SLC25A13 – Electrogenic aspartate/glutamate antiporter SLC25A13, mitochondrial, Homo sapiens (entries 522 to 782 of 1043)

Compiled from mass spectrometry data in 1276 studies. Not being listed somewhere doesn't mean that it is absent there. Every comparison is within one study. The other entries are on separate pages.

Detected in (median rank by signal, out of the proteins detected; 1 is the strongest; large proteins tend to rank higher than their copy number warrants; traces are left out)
- cancer-associated fibroblasts  no. 1800 of 6700 (2 studies, 1700 to 1900)
- UT-7 cells  no. 1700 of 5900 (1 study)
- cardiac endothelial cells  no. 2000 of 8400 (1 study)
- OVCAR-8 cells  no. 1800 of 6300 (2 studies, 1400 to 2100)
- fibroblasts  no. 1800 of 6800 (5 studies, 1000 to 2900)
- CD34+ bone marrow cells  no. 1400 of 4100 (1 study)
- SW48 cells  no. 1300 of 3400 (1 study)
- bone marrow plasma cells  no. 1600 of 4900 (2 studies, 990 to 2200)
- A1847 cells  no. 1500 of 4400 (1 study)
- Huh7 xenograft tumor (Homo sapiens with Mus musculus)  no. 1500 of 4400 (1 study)
- SK-HEP-1 cells  no. 1400 of 3600 (1 study)
- intervertebral disc (Homo sapiens with Mycobacterium tuberculosis)  no. 840 of 1400 (1 study)
- pancreatic tumor stroma  no. 990 of 1900 (1 study)
- mesangial cells  no. 1900 of 6800 (1 study)
- BEAS-2B cells  no. 1600 of 5100 (2 studies, 1500 to 1700)
- MM6 cells  no. 1800 of 5900 (1 study)
- air-liquid interface bronchial epithelial cultures (Homo sapiens with Rhinovirus C)  no. 1000 of 1900 (1 study)
- glioblastoma tumor  no. 1300 of 3100 (1 study)
- HFFF-TERT fibroblasts (Homo sapiens with human cytomegalovirus)  no. 1800 of 5800 (1 study)
- white matter  no. 1300 of 3100 (4 studies, 470 to 1700)
- left atrial appendage  no. 1100 of 2200 (1 study)
- LPS141 cells  no. 1900 of 6600 (1 study)
- brain microvascular endothelial cells  no. 1600 of 4900 (5 studies, 920 to 2000)
- Purkinje cells  no. 1400 of 3400 (1 study)
- peripheral blood AML blasts  no. 1700 of 5500 (1 study)
- NLF cells  no. 1400 of 3600 (1 study)
- ascending colon  no. 1100 of 2300 (1 study)
- NALM-6 cells  no. 2100 of 8100 (1 study)
- nasal epithelium ALI culture (Homo sapiens with Severe acute respiratory syndrome coronavirus 2)  no. 1600 of 4300 (1 study)
- adipocytes  no. 1400 of 3700 (2 studies, 530 to 2400)
- melanoma  no. 2000 of 7300 (3 studies, 560 to 3400)
- synovial fibroblasts  no. 1800 of 6000 (1 study)
- pancreatic ductal adenocarcinoma cells  no. 900 of 1400 (1 study)
- RC-K8 cells  no. 2100 of 7800 (1 study)
- AML cells  no. 1800 of 6000 (3 studies, 1800 to 2100)
- cartilage chondrocytes  no. 1300 of 3100 (1 study)
- mobilized peripheral blood CD34+ cells  no. 2200 of 8300 (1 study)
- ES-2 cells  no. 1700 of 4800 (1 study)
- liver endothelial cells  no. 2200 of 8400 (1 study)
- mesenchymal stem cells  no. 1700 of 4800 (4 studies, 810 to 3100)
- patient-derived glioblastoma cells  no. 1500 of 4100 (1 study)
- HEL cells  no. 1800 of 5500 (1 study)
- choroid plexus organoids  no. 1900 of 6300 (1 study)
- oral squamous cell carcinoma  no. 1600 of 4600 (1 study)
- Mono-Mac-6 cells  no. 1900 of 6000 (1 study)
- 3D bone model  no. 1400 of 3300 (1 study)
- KGN cells  no. 1600 of 4100 (3 studies, 870 to 1900)
- OKF6/TERT1 cells  no. 1600 of 4100 (1 study)
- pluripotent stem cell-derived neurons  no. 1600 of 4100 (1 study)
- OCI-AML5 cells  no. 1900 of 5900 (1 study)
- left atrium  no. 1800 of 5300 (1 study)
- MUTZ-3 cells  no. 1600 of 4200 (1 study)
- HLE-B3 cells  no. 1700 of 4600 (1 study)
- H9 embryonic stem cells  no. 1700 of 4600 (1 study)
- A673 cells  no. 1900 of 5900 (2 studies, 1300 to 2500)
- melanoma tumor  no. 1300 of 2700 (1 study)
- NCI-H929 cells  no. 2300 of 8500 (1 study)
- bronchial epithelial cells  no. 1500 of 3700 (3 studies, 1100 to 2400)
- hTERT RPE-1 cells  no. 2100 of 7100 (3 studies, 2000 to 3900)
- A431/CCKBR cells  no. 1500 of 3500 (1 study)
- olfactory mucosa  no. 1400 of 3300 (1 study)
- occipital artery  no. 1600 of 4200 (1 study)
- skin fibroblasts  no. 1600 of 4300 (6 studies, 1000 to 3900)
- synovial membrane  no. 2100 of 7000 (1 study)
- kidney endothelial cells  no. 2300 of 8500 (1 study)
- nasal epithelium ALI culture  no. 1600 of 4300 (1 study)
- epithelial cells  no. 1300 of 2900 (1 study)
- HPAC cells  no. 1200 of 2400 (3 studies, 1000 to 1400)
- gastric tumor stroma  no. 1000 of 1500 (1 study)
- MD55A3 cells  no. 2200 of 7700 (1 study)
- AMO-1 cells  no. 1900 of 5300 (1 study)
- SNU-C5 cells (Homo sapiens with Escherichia coli)  no. 2400 of 9100 (1 study)
- hCMEC/D3 cells  no. 1900 of 5500 (2 studies, 1800 to 2000)
- olfactory bulb  no. 1400 of 3000 (2 studies, 1100 to 1700)
- lung adenocarcinoma cells  no. 1900 of 5600 (3 studies, 700 to 3800)
- HFFF-TERT fibroblasts (Homo sapiens with Vaccinia virus)  no. 2200 of 6900 (2 studies, 1700 to 2600)
- dermal lymphatic endothelial cells  no. 1800 of 4600 (1 study)
- honeycomb cyst airway  no. 1600 of 3500 (1 study)
- tumor-associated macrophages  no. 1800 of 4700 (2 studies, 980 to 2600)
- urinary bladder  no. 1500 of 3100 (2 studies, 1100 to 1800)
- decidua  no. 1100 of 1900 (1 study)
- KMS-34 cells  no. 1800 of 4700 (1 study)
- NBL-S cells  no. 1600 of 3900 (1 study)
- leukemic stem/progenitor cells  no. 2300 of 7800 (1 study)
- THP-1 macrophages  no. 1900 of 5200 (6 studies, 1000 to 2200)
- cytotrophoblast progenitor cells  no. 1400 of 2900 (1 study)
- peripheral blood leukocytes  no. 1700 of 4100 (1 study)
- anus  no. 1300 of 2600 (1 study)
- skin  no. 1600 of 3600 (8 studies, middle half 1300 to 1700)
- placenta  no. 1200 of 2000 (2 studies, 880 to 1500)
- SNU-C5 cells  no. 2400 of 8000 (1 study)
- esophageal epithelium  no. 1300 of 2500 (1 study)
- EOL-1 cells  no. 2100 of 5900 (1 study)
- MKL-1 cells (Homo sapiens with Merkel cell polyomavirus)  no. 1700 of 3900 (1 study)
- intracellular in epithelial cells (Pseudomonas aeruginosa with Homo sapiens)  no. 1800 of 4200 (1 study)
- lung endothelial cells  no. 2500 of 8500 (1 study)
- JJN-3 cells  no. 2500 of 8400 (1 study)
- OCI-AML2 cells  no. 2100 of 6100 (1 study)
- HEK293A cells  no. 1800 of 4400 (1 study)
- HFE cells  no. 1100 of 1700 (1 study)
- foreskin fibroblasts  no. 2000 of 5100 (2 studies, 1500 to 2500)
- A549-ACE2 cells (Homo sapiens with Severe acute respiratory syndrome-related coronavirus)  no. 2100 of 5700 (1 study)
- Ewing sarcoma xenograft tumors (Homo sapiens with Mus musculus)  no. 2100 of 5600 (1 study)
- HGEK-16 gingival keratinocytes (Homo sapiens with Aggregatibacter aphrophilus)  no. 1600 of 3300 (1 study)
- right atrium  no. 2000 of 5200 (2 studies, 1400 to 2600)
- BxPC-3 cells  no. 1600 of 3300 (3 studies)
- monocytes (Homo sapiens with Zika virus)  no. 1500 of 2800 (1 study)
- KG-1a cells  no. 2100 of 6000 (1 study)
- HFFF-TERT fibroblasts  no. 2300 of 6900 (2 studies, 1900 to 2700)
- bone marrow mesenchymal stromal cells  no. 1900 of 4800 (2 studies, 1600 to 2300)
- TEX cells  no. 2300 of 6800 (1 study)
- mature monocyte-derived dendritic cells  no. 1700 of 3800 (1 study)
- HSC-6 cells  no. 1600 of 3200 (1 study)
- aortic endothelial cells  no. 2600 of 8600 (1 study)
- HCT116 cells  no. 2200 of 5900 (26 studies, middle half 1600 to 2800)
- prefrontal cortex  no. 2600 of 8500 (1 study)
- trophectoderm stem cells  no. 1600 of 3000 (1 study)
- dermal fibroblasts  no. 2200 of 5800 (7 studies, 1600 to 3700)
- HCC1937 cells  no. 1800 of 4100 (1 study)
- CD34+ hematopoietic stem/progenitor cells  no. 2400 of 7000 (1 study)
- brain endothelial cells  no. 2700 of 8500 (1 study)
- LNCaP AI cells  no. 2400 of 6700 (1 study)
- myocardium  no. 2300 of 6000 (1 study)
- tumor pericytes  no. 2200 of 5600 (1 study)
- SIG-M5 cells  no. 2300 of 5800 (1 study)
- H1688 cells  no. 1400 of 2200 (1 study)
- HGEK-16 gingival keratinocytes  no. 1700 of 3100 (1 study)
- tonsil  no. 1800 of 3600 (2 studies, 1300 to 2300)
- SET-2 cells  no. 2300 of 5900 (1 study)
- HFF cells infected with parasites (Toxoplasma gondii with Homo sapiens)  no. 1900 of 4000 (1 study)
- myotubes  no. 1800 of 3700 (2 studies, 1100 to 2600)
- HGEK-16 gingival keratinocytes (Homo sapiens with Aggregatibacter actinomycetemcomitans)  no. 1800 of 3300 (1 study)
- 143B cells  no. 2100 of 4500 (1 study)
- MM.1S cells  no. 2300 of 5900 (5 studies, 2100 to 5300)
- NCI-H1650 cells  no. 1800 of 3300 (1 study)
- small airway  no. 1600 of 2600 (1 study)
- neurons  no. 2300 of 5800 (1 study)
- meibomian gland carcinoma cells  no. 1900 of 3800 (1 study)
- HGEK-16 gingival keratinocytes (Homo sapiens with Aggregatibacter aphrophilus with Aggregatibacter actinomycetemcomitans)  no. 1800 of 3300 (1 study)
- skin-derived mast cells  no. 2000 of 4100 (1 study)
- double-positive cells  no. 2400 of 5800 (1 study)
- medulla oblongata  no. 1700 of 2900 (1 study)
- alveolar type 2 epithelial cells  no. 1600 of 2600 (1 study)
- fibroblasts (Homo sapiens with Murine respirovirus)  no. 2700 of 7300 (1 study)
- epithelium overlying fibroblastic foci  no. 1600 of 2500 (1 study)
- dentate gyrus  no. 2200 of 4900 (1 study)
- thoracic aorta  no. 2600 of 6800 (1 study)
- brown adipocytes  no. 1800 of 3100 (1 study)
- bronchial epithelial cells (Homo sapiens with Severe acute respiratory syndrome-related coronavirus)  no. 2300 of 5400 (1 study)
- BJ fibroblasts  no. 1600 of 2500 (1 study)
- coronary artery endothelial cells  no. 2200 of 4700 (3 studies, 1200 to 3200)
- epidermis of skin equivalent  no. 1900 of 3700 (1 study)
- intermediate monocytes  no. 2100 of 4100 (1 study)
- ReN-derived astrocytes  no. 1600 of 2300 (1 study)
- monocyte-derived mature dendritic cells  no. 2000 of 3900 (1 study)
- olfactory neuroepithelial cells  no. 1800 of 2900 (1 study)
- triple-negative breast cancer cells  no. 1600 of 2300 (1 study)
- mature monocyte-derived dendritic cells (Homo sapiens with human herpesvirus 2)  no. 2000 of 3800 (1 study)
- monocytes  no. 1900 of 3400 (2 studies, 1300 to 2500)
- temporal cortex  no. 2300 of 4800 (2 studies, 2100 to 2400)
- muscle-tendon tissue  no. 1800 of 3000 (1 study)
- skull  no. 2400 of 5100 (1 study)
- H1944 cells  no. 1700 of 2700 (1 study)
- mature monocyte-derived dendritic cells (Homo sapiens with human herpesvirus 1)  no. 2100 of 3800 (1 study)
- AC16 cells (Homo sapiens with Severe acute respiratory syndrome coronavirus 2)  no. 2200 of 4400 (1 study)
- interventricular septum  no. 2500 of 5400 (1 study)
- bronchial epithelial cells (Homo sapiens with Severe acute respiratory syndrome coronavirus 2)  no. 2500 of 5400 (1 study)
- monocyte-derived mature dendritic cells (Homo sapiens with Human alphaherpesvirus 2)  no. 2100 of 3900 (1 study)
- HCT-15 cells  no. 2600 of 5900 (2 studies, 1100 to 4200)
- MRC-5 cells (Homo sapiens with Simian adenovirus Y25 with Severe acute respiratory syndrome coronavirus 2)  no. 2700 of 5900 (1 study)
- MRC-5 cells  no. 2700 of 5900 (1 study)
- ECRF24 cells  no. 2000 of 3300 (1 study)
- CA1 region of hippocampus  no. 2600 of 5300 (1 study)
- premotor cortex  no. 2200 of 3700 (1 study)
- KM12L4a cells  no. 2700 of 5600 (1 study)
- SEM cells  no. 3200 of 8100 (1 study)
- vertebra  no. 2700 of 5700 (1 study)
- BeWo b30 cells  no. 2300 of 4000 (1 study)
- blood  no. 2100 of 3400 (1 study)
- T-ALL cells  no. 3100 of 7500 (1 study)
- K029A cells  no. 3000 of 6600 (1 study)
- monocyte-derived mature dendritic cells (Homo sapiens with Human alphaherpesvirus 1)  no. 2300 of 3900 (1 study)
- pleura  no. 2700 of 5500 (1 study)
- perirhinal cortex  no. 2600 of 4900 (1 study)
- telencephalic organoids  no. 2800 of 5900 (1 study)
- Merkel cell carcinoma xenograft tumor (Homo sapiens with Mus musculus)  no. 3800 of 11000 (1 study)
- Burkitt lymphoma tumor  no. 2600 of 4900 (1 study)
- head and neck squamous cell carcinoma tumor  no. 3600 of 9200 (1 study)
- T cells  no. 2500 of 4200 (2 studies, 2300 to 2700)
- carotid atherosclerotic plaque  no. 2600 of 4400 (1 study)
- bone marrow mesenchymal progenitor cells  no. 2300 of 3500 (1 study)
- HFFF2 cells  no. 3200 of 6700 (1 study)
- pelvis  no. 2900 of 5400 (1 study)
- subcutaneous adipose tissue  no. 2800 of 4800 (2 studies)
- MEG-01 cells  no. 3500 of 7300 (2 studies, 2700 to 4200)
- hippocampus  no. 2600 of 4200 (3 studies, 2600 to 2700)
- peripheral blood mononuclear cells  no. 3200 of 6100 (4 studies, 2500 to 3900)
- cultured adipocytes  no. 3200 of 6000 (1 study)
- pelvis bone marrow  no. 3000 of 5500 (1 study)
- KBM-7 cells  no. 3600 of 7500 (1 study)
- skull bone marrow  no. 2700 of 4300 (1 study)
- aortic valve  no. 2600 of 3800 (1 study)
- entorhinal cortex  no. 2900 of 4800 (1 study)
- B cells  no. 3000 of 4900 (2 studies, 1700 to 4400)
- Jurkat cells  no. 3900 of 7500 (5 studies, 1900 to 4000)
- vertebra bone marrow  no. 3400 of 5400 (1 study)
- CD8+ CAR-T cells  no. 3700 of 6400 (1 study)
- LP-1 cells  no. 4200 of 8100 (1 study)
- BJ-5ta cells  no. 3800 of 6400 (1 study)
- anterior lens capsule  no. 3700 of 5500 (1 study)
- Flp-In 293 cells  no. 4400 of 7700 (1 study)
- OPM-2 cells  no. 5200 of 8100 (1 study)

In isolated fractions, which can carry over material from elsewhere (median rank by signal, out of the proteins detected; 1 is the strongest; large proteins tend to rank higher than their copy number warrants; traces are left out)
- SH-SY5Y cells, mitochondria  no. 8 of 3000 (1 study)
- U2OS cells, mitochondria  no. 14 of 2100 (1 study)
- lung adenocarcinoma cell lines, membranes  no. 31 of 2200 (1 study)
- HepG2 cells, mitochondria  no. 31 of 1700 (1 study)
- Kelly cells, plasma membrane  no. 49 of 3400 (1 study)
- Caco-2 cells, membranes  no. 44 of 2600 (1 study)
- liver, low-speed pellet  no. 56 of 3600 (1 study)
- retinal pigment epithelium, mitochondria-enriched fraction  no. 60 of 4100 (1 study)
- SK-BR-3 cells, membranes  no. 47 of 2500 (1 study)
- liver, microsomes  no. 66 of 3800 (1 study)
- MCF-12F cells, mitochondria  no. 62 of 2100 (1 study)
- NCI-H358 tumoroids, extracellular matrix extract  no. 75 of 2500 (1 study)
- U2OS cells, mitochondrial membranes  no. 94 of 3600 (1 study)
- induced pluripotent stem cells, mitochondria-enriched membranes  no. 90 of 3300 (1 study)
- HEK293T cells, mitochondria  no. 93 of 2800 (3 studies, 86 to 230)
- MDA-MB-231 cells, mitochondria  no. 87 of 2100 (1 study)
- metastatic melanoma tissue, extracellular vesicles  no. 160 of 6000 (1 study)
- SH-SY5Y cells, extracellular neuromelanin-like granules  no. 88 of 1900 (1 study)
- IMR-5 cells, plasma membrane  no. 140 of 4500 (1 study)
- iPSC-derived cortical neurons, insoluble fraction  no. 120 of 3200 (1 study)
- SK-N-AS cells, plasma membrane  no. 140 of 4400 (1 study)
- SK-N-BE(2)-C cells, plasma membrane  no. 160 of 4900 (1 study)
- rhabdomyosarcoma cells, membranes  no. 170 of 4500 (1 study)
- T47D cells, mitochondria  no. 120 of 2100 (1 study)
- K562 cells, mitochondria  no. 160 of 3100 (1 study)
- glioblastoma cells, mitochondria-associated membranes  no. 290 of 7500 (1 study)
- U2OS cells, mitochondria-enriched membranes  no. 210 of 3900 (1 study)
- HEK293 cells, mitochondria  no. 190 of 2900 (7 studies, 30 to 460)
- HEK293 cells, polysome fractions 9-10  no. 210 of 2900 (1 study)
- MDA-MB-231 cells, cell surface  no. 85 of 450 (1 study)
- vascular smooth muscle cells, extracellular matrix  no. 90 of 480 (1 study)
- RPMI 8226 cells, cell surface  no. 220 of 2900 (2 studies, 190 to 260)
- myeloma cell lines, cell surface  no. 120 of 850 (1 study)
- HCT116 cells, mitochondria  no. 230 of 2700 (1 study)
- HEK293F cells, microsomes  no. 270 of 3500 (1 study)
- SHEP21N cells, membranes  no. 260 of 3200 (1 study)
- HAP1 cells, mitochondria  no. 250 of 2700 (1 study)
- middle frontal gyrus, membranes  no. 210 of 1700 (1 study)
- liver, RIPA-soluble fraction  no. 240 of 2200 (1 study)
- PNT2 cells, membranes  no. 280 of 3000 (1 study)
- MCF7 cells, membrane and organelle fraction  no. 220 of 1800 (1 study)
- Huh7 cells, polysomes  no. 170 of 1100 (1 study)
- K562 cells, mitochondria insoluble fraction  no. 290 of 2700 (1 study)
- ARH-77 cells, cell surface  no. 280 of 2500 (1 study)
- SH-SY5Y cells, plasma membrane  no. 380 of 4600 (1 study)
- NB-EBC1 cells, plasma membrane  no. 410 of 5000 (1 study)
- substantia nigra, synaptosomes  no. 200 of 1100 (1 study)
- NLF cells, plasma membrane  no. 400 of 4300 (1 study)
- pancreatic cancer cell lines, nucleus  no. 330 of 2800 (1 study)